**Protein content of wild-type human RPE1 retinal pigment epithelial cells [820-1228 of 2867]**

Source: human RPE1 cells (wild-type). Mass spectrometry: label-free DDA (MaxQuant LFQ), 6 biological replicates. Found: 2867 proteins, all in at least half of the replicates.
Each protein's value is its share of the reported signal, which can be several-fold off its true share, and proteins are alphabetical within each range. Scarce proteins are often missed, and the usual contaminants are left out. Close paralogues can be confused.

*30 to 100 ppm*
* ABCE1, ATP-binding cassette sub-family E member 1 [P61221]
* ABCF1, ATP-binding cassette sub-family F member 1 [Q8NE71]
* ABCF2, ATP-binding cassette sub-family F member 2 [Q9UG63]
* ABRACL, Costars family protein ABRACL [Q9P1F3]
* ACIN1, Apoptotic chromatin condensation inducer in the nucleus [Q9UKV3]
* ACOT1/ACOT2, Acyl-coenzyme A thioesterase 1 [Q86TX2]
* ACOT9, Acyl-coenzyme A thioesterase 9, mitochondrial [Q9Y305]
* ACSL3, Fatty acid CoA ligase Acsl3 [O95573]
* ACTA2/ACTG2, Actin, aortic smooth muscle [P62736]
* ACY1, Aminoacylase-1 [Q03154]
* ADRM1, Proteasomal ubiquitin receptor ADRM1 [Q16186]
* AFAP1, Actin filament-associated protein 1 [Q8N556]
* AHSA1, Activator of 90 kDa heat shock protein ATPase homolog 1 [O95433]
* AIFM1, Apoptosis-inducing factor 1, mitochondrial [O95831]
* AIMP2, Aminoacyl tRNA synthase complex-interacting multifunctional protein 2 [Q13155]
* AK1, Adenylate kinase isoenzyme 1 [P00568]
* ALDH1B1, Aldehyde dehydrogenase X, mitochondrial [P30837]
* ANP32A, Acidic leucine-rich nuclear phosphoprotein 32 family member A [P39687]
* ANP32B, Acidic leucine-rich nuclear phosphoprotein 32 family member B [Q92688]
* AP1G1, AP-1 complex subunit gamma-1 [O43747]
* AP3B1, AP-3 complex subunit beta-1 [O00203]
* APEH, Acylamino-acid-releasing enzyme [P13798]
* APEX1, DNA repair nuclease/redox regulator APEX1 [P27695]
* ARFGAP3, ADP-ribosylation factor GTPase-activating protein 3 [Q9NP61]
* ARHGAP18, Rho GTPase-activating protein 18 [Q8N392]
* ARHGEF2, Rho guanine nucleotide exchange factor 2 [Q92974]
* ATG3, Ubiquitin-like-conjugating enzyme ATG3 [Q9NT62]
* ATP2B4, Plasma membrane calcium-transporting ATPase 4 [P23634]
* ATP5PB, ATP synthase peripheral stalk subunit b, mitochondrial [P24539]
* ATP6V1D, V-type proton ATPase subunit D [Q9Y5K8]
* BAG3, BAG family molecular chaperone regulator 3 [O95817]
* BANF1, Barrier-to-autointegration factor [O75531]
* BCAP31, B-cell receptor-associated protein 31 [P51572]
* BLVRA, Biliverdin reductase A [P53004]
* BOLA2, BolA-like protein 2 [Q9H3K6]
* BRK1, Protein BRICK1 [Q8WUW1]
* BSG, Basigin [P35613]
* BTF3L4, Transcription factor BTF3 homolog 4 [Q96K17]
* BUB3, Mitotic checkpoint protein BUB3 [O43684]
* BZW1, eIF5-mimic protein 2 [Q7L1Q6]
* C11orf68, UPF0696 protein C11orf68 [Q9H3H3]
* CAP2, Adenylyl cyclase-associated protein 2 [P40123]
* CAPRIN1, Caprin-1 [Q14444]
* CARS1, Cysteine--tRNA ligase, cytoplasmic [P49589]
* CCDC124, Coiled-coil domain-containing protein 124 [Q96CT7]
* CCDC47, PAT complex subunit CCDC47 [Q96A33]
* CDC5L, Cell division cycle 5-like protein [Q99459]
* CELF1, CUGBP Elav-like family member 1 [Q92879]
* CFL2, Cofilin-2 [Q9Y281]
* CHCHD3, MICOS complex subunit MIC19 [Q9NX63]
* CHD4, Chromodomain-helicase-DNA-binding protein 4 [Q14839]
* CHMP4B, Charged multivesicular body protein 4b [Q9H444]
* CHMP5, Charged multivesicular body protein 5 [Q9NZZ3]
* CHTOP, Chromatin target of PRMT1 protein [Q9Y3Y2]
* CIRBP, Cold-inducible RNA-binding protein [Q14011]
* CKAP5, Cytoskeleton-associated protein 5 [Q14008]
* CNDP2, Cytosolic non-specific dipeptidase [Q96KP4]
* CNP, 2',3'-cyclic-nucleotide 3'-phosphodiesterase [P09543]
* CNPY2, Protein canopy homolog 2 [Q9Y2B0]
* COPS2, COP9 signalosome complex subunit 2 [P61201]
* COPS4, COP9 signalosome complex subunit 4 [Q9BT78]
* COX4I1, Cytochrome c oxidase subunit 4 isoform 1, mitochondrial [P13073]
* COX6A1, Cytochrome c oxidase subunit 6A1, mitochondrial [P12074]
* COX6B1, Cytochrome c oxidase subunit 6B1 [P14854]
* COX7C, Cytochrome c oxidase subunit 7C, mitochondrial [P15954]
* CPNE3, Copine-3 [O75131]
* CPSF6, Cleavage and polyadenylation specificity factor subunit 6 [Q16630]
* CRK, Adapter molecule crk [P46108]
* CRYZ, Quinone oxidoreductase [Q08257]
* CSNK2A1/CSNK2A3, Casein kinase II subunit alpha [P68400]
* CSNK2B, Casein kinase II subunit beta [P67870]
* CSTF1, Cleavage stimulation factor subunit 1 [Q05048]
* CTPS1, CTP synthase 1 [P17812]
* CTSA, Lysosomal protective protein [P10619]
* CTTNBP2NL, CTTNBP2 N-terminal-like protein [Q9P2B4]
* CUL4B, Cullin-4B [Q13620]
* CYCS, Cytochrome c [P99999]
* CYFIP1, Cytoplasmic FMR1-interacting protein 1 [Q7L576]
* DAZAP1, DAZ-associated protein 1 [Q96EP5]
* DCTN4, Dynactin subunit 4 [Q9UJW0]
* DDB1, DNA damage-binding protein 1 [Q16531]
* DDX19A/DDX19B, ATP-dependent RNA helicase DDX19A [Q9NUU7]
* DDX46, Probable ATP-dependent RNA helicase DDX46 [Q7L014]
* DKC1, H/ACA ribonucleoprotein complex subunit DKC1 [O60832]
* DLAT, Dihydrolipoyllysine-residue acetyltransferase component of pyruvate dehydrogenase complex, mitochondrial [P10515]
* DNAJB1, DnaJ homolog subfamily B member 1 [P25685]
* DNAJB11, DnaJ homolog subfamily B member 11 [Q9UBS4]
* DNAJC3, DnaJ homolog subfamily C member 3 [Q13217]
* DNASE2, Deoxyribonuclease-2-alpha [O00115]
* DNM1L, Dynamin-1-like protein [O00429]
* DNMBP, Dynamin-binding protein [Q6XZF7]
* DPP3, Dipeptidyl peptidase 3 [Q9NY33]
* DPY30, Protein dpy-30 homolog [Q9C005]
* DYNC1I2, Cytoplasmic dynein 1 intermediate chain 2 [Q13409]
* DYSF, Dysferlin [O75923]
* ECE1, Endothelin-converting enzyme 1 [P42892]
* ECHDC1, Ethylmalonyl-CoA decarboxylase [Q9NTX5]
* EDF1, Endothelial differentiation-related factor 1 [O60869]
* EDIL3, EGF-like repeat and discoidin I-like domain-containing protein 3 [O43854]
* EEA1, Early endosome antigen 1 [Q15075]
* EIF2A, Eukaryotic translation initiation factor 2A [Q9BY44]
* EIF3F, Eukaryotic translation initiation factor 3 subunit F [O00303]
* EIF3G, Eukaryotic translation initiation factor 3 subunit G [O75821]
* EIF3L, Eukaryotic translation initiation factor 3 subunit L [Q9Y262]
* EIF4E, Eukaryotic translation initiation factor 4E [P06730]
* EIF4G2, Eukaryotic translation initiation factor 4 gamma 2 [P78344]
* EIF5, Eukaryotic translation initiation factor 5 [P55010]
* ELOB, Elongin-B [Q15370]
* ELOC, Elongin-C [Q15369]
* EMD, Emerin [P50402]
* ENY2, Transcription and mRNA export factor ENY2 [Q9NPA8]
* EPB41L2, Band 4.1-like protein 2 [O43491]
* ERP44, Endoplasmic reticulum resident protein 44 [Q9BS26]
* ETF1, Eukaryotic peptide chain release factor subunit 1 [P62495]
* EWSR1, RNA-binding protein EWS [Q01844]
* FARSA, Phenylalanine--tRNA ligase alpha subunit [Q9Y285]
* FDXR, NADPH:adrenodoxin oxidoreductase, mitochondrial [P22570]
* FERMT2, Fermitin family homolog 2 [Q96AC1]
* FKBP8, Peptidyl-prolyl cis-trans isomerase FKBP8 [Q14318]
* FUBP3, Far upstream element-binding protein 3 [Q96I24]
* GALK1, Galactokinase [P51570]
* GATD3, Glutamine amidotransferase-like class 1 domain-containing protein 3, mitochondrial [P0DPI2]
* GBP1, Guanylate-binding protein 1 [P32455]
* GDI1, Rab GDP dissociation inhibitor alpha [P31150]
* GET3, ATPase GET3 [O43681]
* GFPT1, Glutamine--fructose-6-phosphate aminotransferase [isomerizing] 1 [Q06210]
* GIPC1, PDZ domain-containing protein GIPC1 [O14908]
* GLMN, Glomulin [Q92990]
* GLOD4, Glyoxalase domain-containing protein 4 [Q9HC38]
* GLRX, Glutaredoxin-1 [P35754]
* GLRX3, Glutaredoxin-3 [O76003]
* GMFB, Glia maturation factor beta [P60983]
* GPX8, Probable glutathione peroxidase 8 [Q8TED1]
* GRN, Progranulin [P28799]
* GSR, Glutathione reductase, mitochondrial [P00390]
* GYG1, Glycogenin-1 [P46976]
* H2AC21, Histone H2A type 2-B [Q8IUE6]
* H2AX, Histone H2AX [P16104]
* HCFC1, Host cell factor 1 [P51610]
* HEXB, Beta-hexosaminidase subunit beta [P07686]
* HIBADH, 3-hydroxyisobutyrate dehydrogenase, mitochondrial [P31937]
* HMGB3, High mobility group protein B3 [O15347]
* HMOX2, Heme oxygenase 2 [P30519]
* HNRNPA0, Heterogeneous nuclear ribonucleoprotein A0 [Q13151]
* HPCAL1/HPCA, Hippocalcin-like protein 1 [P37235]
* HPRT1, Hypoxanthine-guanine phosphoribosyltransferase [P00492]
* HSDL2, Hydroxysteroid dehydrogenase-like protein 2 [Q6YN16]
* HSP90AB2P, Putative heat shock protein HSP 90-beta 2 [Q58FF8]
* IARS2, Isoleucine--tRNA ligase, mitochondrial [Q9NSE4]
* IDE, Insulin-degrading enzyme [P14735]
* IDH3A, Isocitrate dehydrogenase [NAD] subunit alpha, mitochondrial [P50213]
* IDH3B, Isocitrate dehydrogenase [NAD] subunit beta, mitochondrial [O43837]
* IGF2BP2, Insulin-like growth factor 2 mRNA-binding protein 2 [Q9Y6M1]
* IMPA1, Inositol monophosphatase 1 [P29218]
* IST1, IST1 homolog [P53990]
* ITGB5, Integrin beta-5 [P18084]
* ITPA, Inosine triphosphate pyrophosphatase [Q9BY32]
* JPT2, Jupiter microtubule associated homolog 2 [Q9H910]
* JUP, Junction plakoglobin [P14923]
* KANK2, KN motif and ankyrin repeat domain-containing protein 2 [Q63ZY3]
* KLC1, Kinesin light chain 1 [Q07866]
* KPNA2, Importin subunit alpha-1 [P52292]
* KPNA4, Importin subunit alpha-3 [O00629]
* LAMB1, Laminin subunit beta-1 [P07942]
* LAP3, Cytosol aminopeptidase [P28838]
* LARP1, La-related protein 1 [Q6PKG0]
* LDHAL6A, L-lactate dehydrogenase A-like 6A [Q6ZMR3]
* LGALS3, Galectin-3 [P17931]
* LIN7C, Protein lin-7 homolog C [Q9NUP9]
* LOX, Protein-lysine 6-oxidase [P28300]
* LPP, Lipoma-preferred partner [Q93052]
* LYPLA2, Acyl-protein thioesterase 2 [O95372]
* MAP1LC3B/MAP1LC3B2, Microtubule-associated protein 1 light chain 3 beta [Q9GZQ8]
* MAP7D1, MAP7 domain-containing protein 1 [Q3KQU3]
* MAPK1, Mitogen-activated protein kinase 1 [P28482]
* MAPK3, Mitogen-activated protein kinase 3 [P27361]
* MBNL1, Muscleblind-like protein 1 [Q9NR56]
* ME1, NADP-dependent malic enzyme [P48163]
* MESD, LRP chaperone MESD [Q14696]
* METAP1, Methionine aminopeptidase 1 [P53582]
* MOGS, Mannosyl-oligosaccharide glucosidase [Q13724]
* MPRIP, Myosin phosphatase Rho-interacting protein [Q6WCQ1]
* MPST, 3-mercaptopyruvate sulfurtransferase [P25325]
* MRPL11, Large ribosomal subunit protein uL11m [Q9Y3B7]
* MRPL15, Large ribosomal subunit protein uL15m [Q9P015]
* MRPL17, Large ribosomal subunit protein bL17m [Q9NRX2]
* MRPL39, Large ribosomal subunit protein mL39 [Q9NYK5]
* MRPL45, Large ribosomal subunit protein mL45 [Q9BRJ2]
* MRPL47, Large ribosomal subunit protein uL29m [Q9HD33]
* MRPL53, Large ribosomal subunit protein mL53 [Q96EL3]
* MRPS22, Small ribosomal subunit protein mS22 [P82650]
* MRPS34, Small ribosomal subunit protein mS34 [P82930]
* MTA2, Metastasis-associated protein MTA2 [O94776]
* MTCH2, Mitochondrial carrier homolog 2 [Q9Y6C9]
* MTPN, Myotrophin [P58546]
* MYBBP1A, Myb-binding protein 1A [Q9BQG0]
* MYEF2, Myelin expression factor 2 [Q9P2K5]
* MYG1, MYG1 exonuclease [Q9HB07]
* MYL9, Myosin regulatory light polypeptide 9 [P24844]
* MYO18A, Unconventional myosin-XVIIIa [Q92614]
* NAA10, N-alpha-acetyltransferase 10 [P41227]
* NAA15, N-alpha-acetyltransferase 15, NatA auxiliary subunit [Q9BXJ9]
* NAA50, N-alpha-acetyltransferase 50 [Q9GZZ1]
* NAMPT, Nicotinamide phosphoribosyltransferase [P43490]
* NAPA, Alpha-soluble NSF attachment protein [P54920]
* NCLN, BOS complex subunit NCLN [Q969V3]
* NDUFA12, NADH dehydrogenase [ubiquinone] 1 alpha subcomplex subunit 12 [Q9UI09]
* NDUFA13, NADH dehydrogenase [ubiquinone] 1 alpha subcomplex subunit 13 [Q9P0J0]
* NDUFA5, NADH dehydrogenase [ubiquinone] 1 alpha subcomplex subunit 5 [Q16718]
* NDUFB10, NADH dehydrogenase [ubiquinone] 1 beta subcomplex subunit 10 [O96000]
* NDUFB4, NADH dehydrogenase [ubiquinone] 1 beta subcomplex subunit 4 [O95168]
* NDUFB9, NADH dehydrogenase [ubiquinone] 1 beta subcomplex subunit 9 [Q9Y6M9]
* NDUFS7, NADH dehydrogenase [ubiquinone] iron-sulfur protein 7, mitochondrial [O75251]
* NDUFS8, NADH dehydrogenase [ubiquinone] iron-sulfur protein 8, mitochondrial [O00217]
* NDUFV1, NADH dehydrogenase [ubiquinone] flavoprotein 1, mitochondrial [P49821]
* NEK9, Serine/threonine-protein kinase Nek9 [Q8TD19]
* NEXN, Nexilin [Q0ZGT2]
* NHERF1, Na(+)/H(+) exchange regulatory cofactor NHE-RF1 [O14745]
* NINL, Ninein-like protein [Q9Y2I6]
* NIT2, Omega-amidase NIT2 [Q9NQR4]
* NOLC1, Nucleolar and coiled-body phosphoprotein 1 [Q14978]
* NOP56, Nucleolar protein 56 [O00567]
* NOP58, Nucleolar protein 58 [Q9Y2X3]
* NPLOC4, Nuclear protein localization protein 4 homolog [Q8TAT6]
* NSFL1C, NSFL1 cofactor p47 [Q9UNZ2]
* NUCB2, Nucleobindin-2 [P80303]
* NUP153, Nuclear pore complex protein Nup153 [P49790]
* OCIAD1, OCIA domain-containing protein 1 [Q9NX40]
* OGDH, 2-oxoglutarate dehydrogenase complex component E1 [Q02218]
* OXCT1, Succinyl-CoA:3-ketoacid coenzyme A transferase 1, mitochondrial [P55809]
* P3H1, Prolyl 3-hydroxylase 1 [Q32P28]
* P3H3, Prolyl 3-hydroxylase 3 [Q8IVL6]
* P4HA2, Prolyl 4-hydroxylase subunit alpha-2 [O15460]
* PACSIN2, Protein kinase C and casein kinase substrate in neurons protein 2 [Q9UNF0]
* PAPSS1, Bifunctional 3'-phosphoadenosine 5'-phosphosulfate synthase 1 [O43252]
* PAWR, PRKC apoptosis WT1 regulator protein [Q96IZ0]
* PCMT1, Protein-L-isoaspartate(D-aspartate) O-methyltransferase [P22061]
* PCNP, PEST proteolytic signal-containing nuclear protein [Q8WW12]
* PDHA1, Pyruvate dehydrogenase E1 component subunit alpha, somatic form, mitochondrial [P08559]
* PFDN2, Prefoldin subunit 2 [Q9UHV9]
* PFDN5, Prefoldin subunit 5 [Q99471]
* PFKL, ATP-dependent 6-phosphofructokinase, liver type [P17858]
* PGM2, Phosphopentomutase [Q96G03]
* PGRMC1, Membrane-associated progesterone receptor component 1 [O00264]
* PICALM, Phosphatidylinositol-binding clathrin assembly protein [Q13492]
* PIN1, Peptidyl-prolyl cis-trans isomerase NIMA-interacting 1 [Q13526]
* PIN4, Peptidyl-prolyl cis-trans isomerase NIMA-interacting 4 [Q9Y237]
* PITPNA, Phosphatidylinositol transfer protein alpha isoform [Q00169]
* PLCB3, 1-phosphatidylinositol 4,5-bisphosphate phosphodiesterase beta-3 [Q01970]
* PLOD3, Multifunctional procollagen lysine hydroxylase and glycosyltransferase LH3 [O60568]
* PML, Protein PML [P29590]
* PMPCA, Mitochondrial-processing peptidase subunit alpha [Q10713]
* PMVK, Phosphomevalonate kinase [Q15126]
* PNP, Purine nucleoside phosphorylase [P00491]
* POFUT1, GDP-fucose protein O-fucosyltransferase 1 [Q9H488]
* POLR2E, DNA-directed RNA polymerases I, II, and III subunit RPABC1 [P19388]
* POTEE/POTEF/POTEI, POTE ankyrin domain family member E [Q6S8J3]
* PPA2, Inorganic pyrophosphatase 2, mitochondrial [Q9H2U2]
* PPIF, Peptidyl-prolyl cis-trans isomerase F, mitochondrial [P30405]
* PPM1G, Protein phosphatase 1G [O15355]
* PPP1CB, Serine/threonine-protein phosphatase PP1-beta catalytic subunit [P62140]
* PPP1R14B, Protein phosphatase 1 regulatory subunit 14B [Q96C90]
* PPT1, Palmitoyl-protein thioesterase 1 [P50897]
* PRKACA, cAMP-dependent protein kinase catalytic subunit alpha [P17612]
* PRKCA, Protein kinase C alpha type [P17252]
* PRPF19, Pre-mRNA-processing factor 19 [Q9UMS4]
* PRRC1, Protein PRRC1 [Q96M27]
* PSMB2, Proteasome subunit beta type-2 [P49721]
* PSMB7, Proteasome subunit beta type-7 [Q99436]
* PSMD13, 26S proteasome non-ATPase regulatory subunit 13 [Q9UNM6]
* PSMD14, 26S proteasome non-ATPase regulatory subunit 14 [O00487]
* PSMD3, 26S proteasome non-ATPase regulatory subunit 3 [O43242]
* PSMD9, 26S proteasome non-ATPase regulatory subunit 9 [O00233]
* PSME3, Proteasome activator complex subunit 3 [P61289]
* PSPC1, Paraspeckle component 1 [Q8WXF1]
* PSPH, Phosphoserine phosphatase [P78330]
* PTK7, Inactive tyrosine-protein kinase 7 [Q13308]
* PTPN11, Tyrosine-protein phosphatase non-receptor type 11 [Q06124]
* PTRH2, Peptidyl-tRNA hydrolase 2, mitochondrial [Q9Y3E5]
* PUF60, Poly(U)-binding-splicing factor PUF60 [Q9UHX1]
* PURA, Transcriptional activator protein Pur-alpha [Q00577]
* PXN, Paxillin [P49023]
* PYCR2, Pyrroline-5-carboxylate reductase 2 [Q96C36]
* QKI, KH domain-containing RNA-binding protein QKI [Q96PU8]
* RAB10, Ras-related protein Rab-10 [P61026]
* RAB3GAP1, Rab3 GTPase-activating protein catalytic subunit [Q15042]
* RAB7A, Ras-related protein Rab-7a [P51149]
* RAD23A, UV excision repair protein RAD23 homolog A [P54725]
* RAI14, Ankycorbin [Q9P0K7]
* RALB, Ras-related protein Ral-B [P11234]
* RANBP2, E3 SUMO-protein ligase RanBP2 [P49792]
* RBBP7, Histone-binding protein RBBP7 [Q16576]
* RBM39, RNA-binding protein 39 [Q14498]
* RBM4/RBM4B, RNA-binding protein 4 [Q9BWF3]
* RBX1, E3 ubiquitin-protein ligase RBX1 [P62877]
* RCC2, Protein RCC2 [Q9P258]
* RDX, Radixin [P35241]
* RECQL, ATP-dependent DNA helicase Q1 [P46063]
* RHOC, Rho-related GTP-binding protein RhoC [P08134]
* RHOG, Rho-related GTP-binding protein RhoG [P84095]
* RIN1, Ras and Rab interactor 1 [Q13671]
* RPA1, Replication protein A 70 kDa DNA-binding subunit [P27694]
* RPL22L1, Ribosomal protein eL22-like [Q6P5R6]
* RPL39/RPL39P5, Large ribosomal subunit protein eL39 [P62891]
* RRM1, Ribonucleoside-diphosphate reductase large subunit [P23921]
* RTCA, RNA 3'-terminal phosphate cyclase [O00442]
* RTN4, Reticulon-4 [Q9NQC3]
* RTRAF, RNA transcription, translation and transport factor protein [Q9Y224]
* S100A16, Protein S100-A16 [Q96FQ6]
* SAFB, Scaffold attachment factor B1 [Q15424]
* SARS1, Serine--tRNA ligase, cytoplasmic [P49591]
* SBDS, Ribosome maturation protein SBDS [Q9Y3A5]
* SCFD1, Sec1 family domain-containing protein 1 [Q8WVM8]
* SDHB, Succinate dehydrogenase [ubiquinone] iron-sulfur subunit, mitochondrial [P21912]
* SEC14L2, SEC14-like protein 2 [O76054]
* SEC23IP, SEC23-interacting protein [Q9Y6Y8]
* SEC61B, Protein transport protein Sec61 subunit beta [P60468]
* SEC62, Translocation protein SEC62 [Q99442]
* SERPINB8, Serpin B8 [P50452]
* SERPINE1, Plasminogen activator inhibitor 1 [P05121]
* SF3A3, Splicing factor 3A subunit 3 [Q12874]
* SF3B1, Splicing factor 3B subunit 1 [O75533]
* SF3B3, Splicing factor 3B subunit 3 [Q15393]
* SF3B5, Splicing factor 3B subunit 5 [Q9BWJ5]
* SGTA, Small glutamine-rich tetratricopeptide repeat-containing protein alpha [O43765]
* SH3GL1, Endophilin-A2 [Q99961]
* SLC25A24, Mitochondrial adenyl nucleotide antiporter SLC25A24 [Q6NUK1]
* SLC25A3, Solute carrier family 25 member 3 [Q00325]
* SLIRP, SRA stem-loop-interacting RNA-binding protein, mitochondrial [Q9GZT3]
* SLK, STE20-like serine/threonine-protein kinase [Q9H2G2]
* SMARCA5, SWI/SNF-related matrix-associated actin-dependent regulator of chromatin subfamily A member 5 [O60264]
* SMC1A, Structural maintenance of chromosomes protein 1A [Q14683]
* SMC2, Structural maintenance of chromosomes protein 2 [O95347]
* SMC3, Structural maintenance of chromosomes protein 3 [Q9UQE7]
* SMC4, Structural maintenance of chromosomes protein 4 [Q9NTJ3]
* SMS, Spermine synthase [P52788]
* SMU1, WD40 repeat-containing protein SMU1 [Q2TAY7]
* SNRNP200, U5 small nuclear ribonucleoprotein 200 kDa helicase [O75643]
* SNRNP40, U5 small nuclear ribonucleoprotein 40 kDa protein [Q96DI7]
* SNRPA, U1 small nuclear ribonucleoprotein A [P09012]
* SNRPA1, U2 small nuclear ribonucleoprotein A' [P09661]
* SNRPE, Small nuclear ribonucleoprotein E [P62304]
* SNRPF, Small nuclear ribonucleoprotein F [P62306]
* SNTB2, Beta-2-syntrophin [Q13425]
* SNX12, Sorting nexin-12 [Q9UMY4]
* SON, Protein SON [P18583]
* SPCS2, Signal peptidase complex subunit 2 [Q15005]
* SPECC1L, Cytospin-A [Q69YQ0]
* SQOR, Sulfide:quinone oxidoreductase, mitochondrial [Q9Y6N5]
* SRP54, Signal recognition particle subunit SRP54 [P61011]
* SRP68, Signal recognition particle subunit SRP68 [Q9UHB9]
* SRPRA, Signal recognition particle receptor subunit alpha [P08240]
* SRSF9, Serine/arginine-rich splicing factor 9 [Q13242]
* SSR4, Translocon-associated protein subunit delta [P51571]
* STMN2, Stathmin-2 [Q93045]
* SUCLG1, Succinate--CoA ligase [ADP/GDP-forming] subunit alpha, mitochondrial [P53597]
* SUGT1, Protein SGT1 homolog [Q9Y2Z0]
* SUMO2/SUMO3, Small ubiquitin-related modifier 2 [P61956]
* SUN2, SUN domain-containing protein 2 [Q9UH99]
* SVIL, Supervillin [O95425]
* TAF15, TATA-binding protein-associated factor 2N [Q92804]
* TCEA1, Transcription elongation factor A protein 1 [P23193]
* TCERG1, Transcription elongation regulator 1 [O14776]
* TECR, Very-long-chain enoyl-CoA reductase [Q9NZ01]
* TES, Testin [Q9UGI8]
* TFG, Protein TFG [Q92734]
* THBS1, Thrombospondin-1 [P07996]
* THY1, Thy-1 membrane glycoprotein [P04216]
* TIAL1, Nucleolysin TIAR [Q01085]
* TJP1, Tight junction protein 1 [Q07157]
* TMA7, Translation machinery-associated protein 7 [Q9Y2S6]
* TMEM263, Transmembrane protein 263 [Q8WUH6]
* TMPO, Lamina-associated polypeptide 2, isoform alpha [P42166]
* TNPO1, Transportin-1 [Q92973]
* TOMM34, Mitochondrial import receptor subunit TOM34 [Q15785]
* TOMM70, Mitochondrial import receptor subunit TOM70 [O94826]
* TOP1, DNA topoisomerase 1 [P11387]
* TOR1AIP1, Torsin-1A-interacting protein 1 [Q5JTV8]
* TRA2A, Transformer-2 protein homolog alpha [Q13595]
* TRA2B, Transformer-2 protein homolog beta [P62995]
* TRIP6, Thyroid receptor-interacting protein 6 [Q15654]
* TRMT112, Multifunctional methyltransferase subunit TRM112-like protein [Q9UI30]
* TSG101, Tumor susceptibility gene 101 protein [Q99816]
* TTC1, Tetratricopeptide repeat protein 1 [Q99614]
* TUBA4A, Tubulin alpha-4A chain [P68366]
* TUBB2B, Tubulin beta-2B chain [Q9BVA1]
* TUBB4A, Tubulin beta-4A chain [P04350]
* TXLNA, Alpha-taxilin [P40222]
* TXNDC17, Thioredoxin domain-containing protein 17 [Q9BRA2]
* U2AF2, Splicing factor U2AF 65 kDa subunit [P26368]
* UAP1, UDP-N-acetylhexosamine pyrophosphorylase [Q16222]
* UBA6, Ubiquitin-like modifier-activating enzyme 6 [A0AVT1]
* UBE2I, SUMO-conjugating enzyme UBC9 [P63279]
* UBE2V2, Ubiquitin-conjugating enzyme E2 variant 2 [Q15819]
* UBR4, E3 ubiquitin-protein ligase UBR4 [Q5T4S7]
* UFC1, Ubiquitin-fold modifier-conjugating enzyme 1 [Q9Y3C8]
* UQCRB, Cytochrome b-c1 complex subunit 7 [P14927]
* UQCRFS1/UQCRFS1P1, Cytochrome b-c1 complex subunit Rieske, mitochondrial [P47985]
* UTRN, Utrophin [P46939]
* VBP1, Prefoldin subunit 3 [P61758]
* VDAC3, Non-selective voltage-gated ion channel VDAC3 [Q9Y277]
* VPS11, Vacuolar protein sorting-associated protein 11 homolog [Q9H270]
* VPS35, Vacuolar protein sorting-associated protein 35 [Q96QK1]
* VPS4A, Vacuolar protein sorting-associated protein 4A [Q9UN37]
* VTA1, Vacuolar protein sorting-associated protein VTA1 homolog [Q9NP79]
* XPNPEP1, Xaa-Pro aminopeptidase 1 [Q9NQW7]
* XPO1, Exportin-1 [O14980]
* XRN2, 5'-3' exoribonuclease 2 [Q9H0D6]
* YAP1, Transcriptional coactivator YAP1 [P46937]